# Mus musculus Vti1b, Vesicle transport through interaction with t-SNAREs homolog 1B [O88384] (entries 1 to 165 of 331)

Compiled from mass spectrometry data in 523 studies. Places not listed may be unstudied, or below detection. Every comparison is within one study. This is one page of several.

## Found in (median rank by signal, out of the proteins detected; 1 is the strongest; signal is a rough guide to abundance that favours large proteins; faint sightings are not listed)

splenic red pulp macrophages	no. 630 of 6400 (1 study)
mast cells	no. 680 of 6600 (1 study)
primary neurons	no. 930 of 9200 (1 study)
forebrain excitatory neurons	no. 700 of 4700 (1 study)
peritoneal macrophages	no. 960 of 6800 (1 study)
intestine	no. 1100 of 7800 (2 studies, 800 to 1400)
cultured microglia	no. 1100 of 7000 (1 study)
intestinal crypts	no. 820 of 3800 (2 studies, 720 to 930)
mini-oocytes	no. 1200 of 6000 (1 study)
late 2-cell embryo	no. 1100 of 5200 (2 studies, 980 to 1200)
late 1-cell embryo	no. 1200 of 5200 (2 studies, 1000 to 1300)
hippocampal neurons	no. 1400 of 7300 (2 studies, 1000 to 1900)
C2C12 myotubes	no. 1000 of 3600 (3 studies, 930 to 1700)
RAW264.7 cells (Mus musculus with Streptococcus suis)	no. 910 of 2800 (1 study)
superior mesenteric artery	no. 850 of 2400 (1 study)
cecal submucosal edema	no. 800 of 2100 (1 study)
gonadal white adipocytes	no. 1500 of 7600 (1 study)
C2C12 cells	no. 1400 of 6100 (2 studies, 1300 to 1600)
bone marrow-derived macrophages	no. 1200 of 4300 (12 studies, middle half 1100 to 2000)
dorsal root ganglion	no. 1600 of 7900 (3 studies, 940 to 2200)
pancreatic islets	no. 1600 of 7200 (4 studies, 1300 to 1800)
peritoneal mast cells	no. 1300 of 4700 (1 study)
Hoxb8-derived macrophages	no. 1400 of 5100 (2 studies, 1200 to 1500)
spinal cord macrophages	no. 1800 of 8400 (1 study)
MII oocytes	no. 1400 of 5200 (3 studies, 1000 to 1400)
spinal cord	no. 1400 of 5300 (2 studies, 980 to 1900)
macrophages	no. 1500 of 5500 (2 studies, 1100 to 1800)
hippocampal CA pyramidal cell layer	no. 1200 of 3800 (1 study)
BV-2 cells	no. 1500 of 6000 (5 studies, 1100 to 2200)
cultured hippocampal neurons	no. 1300 of 4400 (1 study)
dentate gyrus granule cell layer	no. 1200 of 3700 (1 study)
4-cell embryo	no. 1200 of 3600 (2 studies)
renal proximal tubule cells	no. 920 of 2000 (1 study)
osteoclasts	no. 1200 of 3400 (1 study)
pancreatic cancer organoids	no. 1500 of 5100 (1 study)
hepatoma cells	no. 1900 of 8600 (1 study)
full-grown oocytes	no. 1200 of 3200 (2 studies, 1000 to 1500)
spermatogonia	no. 1700 of 5900 (2 studies, 1300 to 2000)
MutuDC cells	no. 1800 of 6400 (1 study)
B cells	no. 1700 of 6000 (3 studies, 1600 to 5200)
somites	no. 1900 of 7500 (1 study)
alveolar macrophages	no. 1400 of 4000 (1 study)
Hepa 1-6 cells	no. 1800 of 6100 (2 studies, 1200 to 2400)
peritoneal exudate cells	no. 1600 of 4700 (1 study)
spermatocytes	no. 1900 of 7000 (1 study)
anterior presomitic mesoderm	no. 2000 of 7500 (1 study)
femur	no. 1900 of 6200 (1 study)
pancreatic cancer cells	no. 2000 of 7100 (1 study)
glomerulus	no. 1900 of 6200 (4 studies, 1200 to 2500)
microglia	no. 1800 of 6000 (9 studies, middle half 1600 to 2000)
1-cell embryo	no. 1200 of 2500 (1 study)
spleen	no. 2100 of 7500 (9 studies, middle half 1900 to 2300)
posterior presomitic mesoderm	no. 2000 of 7400 (1 study)
pulmonary artery smooth muscle cells	no. 1100 of 2200 (1 study)
colon (Mus musculus with Citrobacter rodentium)	no. 1600 of 4700 (1 study)
gonadal adipose tissue	no. 1900 of 6400 (1 study)
calvarial osteoblasts	no. 1700 of 4800 (1 study)
jejunum	no. 1800 of 5400 (3 studies, 1700 to 2400)
cortical neurons	no. 1800 of 5200 (8 studies, middle half 1100 to 2200)
colon epithelium (Mus musculus with Citrobacter rodentium)	no. 2000 of 6300 (1 study)
GT1-7 cells	no. 1500 of 3700 (1 study)
oocytes and preimplantation embryos	no. 1300 of 2600 (1 study)
hepatocytes	no. 2100 of 6600 (3 studies, 750 to 4800)
cortical thymic epithelial cells	no. 1400 of 2900 (1 study)
primary myoblasts	no. 1600 of 4100 (1 study)
8-cell embryo	no. 1600 of 3900 (2 studies)
bEnd.3 cells	no. 1900 of 5300 (2 studies, 1500 to 2300)
J774A.1 cells	no. 2000 of 5900 (1 study)
kidney glomerulus	no. 2400 of 8800 (1 study)
pancreatic epithelial cells	no. 1900 of 5400 (1 study)
glomeruli	no. 2600 of 9700 (1 study)
naive CD4+ T cells	no. 1700 of 4200 (2 studies, 1500 to 1900)
adipose tissue	no. 2100 of 6500 (1 study)
frontal cortex	no. 1700 of 4200 (1 study)
pancreas	no. 2300 of 7400 (2 studies, 2200 to 2400)
oocytes	no. 1600 of 3600 (4 studies, 890 to 1900)
3T3-L1 adipocytes	no. 1300 of 2200 (1 study)
nucleus pulposus	no. 1800 of 4300 (1 study)
pelvis	no. 2100 of 6100 (1 study)
Hoxb8-derived neutrophils	no. 1700 of 3900 (1 study)
immortalized bone marrow-derived macrophages	no. 1700 of 3900 (4 studies, 1500 to 2700)
bone marrow-derived macrophages (Mus musculus with Mycobacterium avium)	no. 1300 of 2100 (1 study)
metaphase II oocytes	no. 1100 of 1600 (1 study)
2-cell embryo	no. 1300 of 2200 (1 study)
preosteoclasts	no. 2000 of 5600 (1 study)
small intestine epithelium	no. 1800 of 4200 (2 studies, 1500 to 2100)
embryonic fibroblasts	no. 2200 of 6400 (19 studies, middle half 1700 to 3000)
lymph node fibroblastic reticular cells	no. 1400 of 2800 (1 study)
kidney abscess (Mus musculus with Staphylococcus aureus)	no. 1300 of 2100 (1 study)
visceral adipose tissue	no. 2200 of 6300 (2 studies)
astrocytes	no. 2300 of 6800 (2 studies, 1900 to 2700)
Th17 cells	no. 2200 of 6000 (1 study)
spleen B cells	no. 2200 of 5900 (2 studies, 1800 to 2500)
NIH-3T3 cells	no. 2000 of 4900 (5 studies, 1600 to 2500)
thoracic aorta	no. 2500 of 7900 (1 study)
subcutaneous adipose tissue	no. 2200 of 6200 (2 studies, 2200 to 2300)
embryo	no. 2100 of 5400 (2 studies, 1300 to 2900)
fibroblasts	no. 2300 of 6400 (2 studies, 1800 to 2900)
cerebellum	no. 2200 of 6000 (5 studies, 1400 to 3100)
subcutaneous white adipose tissue	no. 2300 of 6100 (3 studies, 2000 to 3000)
hypothalamus	no. 2300 of 6300 (5 studies, 1600 to 3300)
cerebral cortex	no. 2300 of 6300 (11 studies, middle half 1900 to 2700)
cortical cultures (Mus musculus with Human alphaherpesvirus 1)	no. 1900 of 4100 (1 study)
skeletal muscle	no. 2400 of 6500 (3 studies, 2300 to 3200)
brain	no. 2300 of 5900 (30 studies, middle half 1900 to 2700)
RAW264.7 cells	no. 2100 of 5100 (4 studies, 620 to 3200)
small cell lung cancer cells	no. 2300 of 5700 (1 study)
cortical cultures	no. 1900 of 4200 (1 study)
CGR8 cells	no. 2300 of 6000 (1 study)
skin fibroblasts	no. 2200 of 5400 (1 study)
brain endothelial cells	no. 2100 of 4900 (4 studies, 1900 to 2300)
embryonic stem cells	no. 2300 of 5700 (15 studies, middle half 2100 to 2700)
lung adenocarcinoma cells	no. 2300 of 5500 (1 study)
prostate	no. 1700 of 3100 (2 studies, 1600 to 1800)
olfactory bulb	no. 1800 of 3600 (1 study)
forearm bone	no. 2400 of 6400 (1 study)
CD8+ T cells	no. 2500 of 6700 (12 studies, middle half 2100 to 2900)
activated B cells	no. 2700 of 7800 (2 studies, 2200 to 3200)
colon	no. 2700 of 7500 (5 studies, 1900 to 3200)
blastocyst	no. 2100 of 4400 (3 studies, 1700 to 2500)
glomerular endothelial cells	no. 2000 of 4000 (1 study)
immortalized macrophages	no. 2200 of 4900 (1 study)
dentate gyrus	no. 1900 of 3800 (2 studies, 1800 to 2000)
brown adipose tissue	no. 2400 of 6000 (4 studies, 2100 to 2800)
hippocampus	no. 2200 of 5000 (25 studies, middle half 1900 to 2700)
B16 cells	no. 2400 of 5600 (1 study)
abscess interface (Mus musculus with Staphylococcus aureus)	no. 1500 of 2200 (1 study)
reprogrammed hepatocytes	no. 2000 of 3800 (1 study)
bone marrow neutrophils	no. 2000 of 4000 (3 studies, 1500 to 2300)
primary hepatocytes	no. 2300 of 4900 (2 studies, 1600 to 2900)
MEF cells	no. 2300 of 5100 (1 study)
natural killer cells	no. 2200 of 4600 (2 studies, 1300 to 3000)
bone marrow-derived dendritic cells	no. 1800 of 3200 (1 study)
prefrontal cortex	no. 2600 of 6300 (2 studies, 2200 to 3000)
liver endothelial cells	no. 2100 of 4100 (1 study)
epididymal white adipose tissue	no. 2400 of 5500 (4 studies, 2000 to 4100)
gastric epithelial cells	no. 2200 of 4400 (1 study)
tenocytes	no. 2600 of 6200 (1 study)
pericytes	no. 2300 of 5000 (1 study)
liver sinusoidal endothelial cells	no. 2600 of 6500 (1 study)
MPC3 cells	no. 1600 of 2500 (1 study)
thymus	no. 2900 of 7900 (2 studies, 2900 to 3000)
heart	no. 2200 of 4700 (16 studies, middle half 2000 to 2700)
inhibitory forebrain neurons	no. 2000 of 3800 (1 study)
sciatic nerve	no. 2800 of 7000 (3 studies, 660 to 2900)
pancreatic ductal adenocarcinoma xenograft (Homo sapiens with Mus musculus)	no. 1700 of 2800 (1 study)
stomach	no. 2900 of 7700 (3 studies, 2800 to 3000)
naive CD8+ T cells	no. 2300 of 4700 (2 studies, 2200 to 2400)
Hoxb8 progenitor cells	no. 2300 of 4800 (1 study)
cortico-hippocampal neurons	no. 2100 of 3800 (1 study)
Purkinje cells	no. 1700 of 2600 (1 study)
LLC cells	no. 2500 of 5500 (1 study)
bone marrow	no. 3000 of 7600 (2 studies, 2100 to 3800)
corpus callosum	no. 2400 of 5100 (2 studies, 2000 to 2800)
MIN6 cells	no. 2600 of 5600 (2 studies, 1600 to 3500)
lung	no. 2600 of 5800 (17 studies, middle half 2200 to 3200)
paw skin	no. 2900 of 6900 (2 studies, 2800 to 3000)
intestinal epithelial cells	no. 2900 of 7300 (1 study)
embryonic cerebral cortex	no. 2700 of 6200 (2 studies, 2100 to 3300)
back skin	no. 2100 of 3600 (1 study)
striatum	no. 2600 of 5700 (5 studies, 2000 to 4400)
cortical neurons (Mus musculus with West Nile virus)	no. 2400 of 4800 (1 study)
lung neutrophils	no. 2200 of 4000 (2 studies, 1900 to 2500)
left atrium	no. 2600 of 5300 (2 studies, 2200 to 2900)
mIMCD3 cells	no. 2600 of 5400 (1 study)